vps-29 (Vacuolar protein sorting-associated protein 29) in Caenorhabditis elegans

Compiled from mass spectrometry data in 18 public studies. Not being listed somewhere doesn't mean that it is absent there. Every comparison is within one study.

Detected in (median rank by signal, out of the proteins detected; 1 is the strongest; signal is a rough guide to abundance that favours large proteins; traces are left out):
whole animal  rank 1500 of 4700 (4 studies, 1400 to 1700)
whole organism  rank 1600 of 4500 (5 studies, 1100 to 2600)
embryo  rank 1100 of 1900 (1 study)
dauer larva  rank 1600 of 3100 (1 study)
larva  rank 1800 of 3300 (1 study)
whole body  rank 2400 of 5100 (4 studies, 1700 to 2800)
young adult  rank 3000 of 5200 (2 studies, 2600 to 3400)

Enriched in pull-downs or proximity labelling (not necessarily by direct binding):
GFP-Trap pull-downs from Caenorhabditis elegans | GCN-1 pull-down vs N2 control | 4.8-fold (n=3)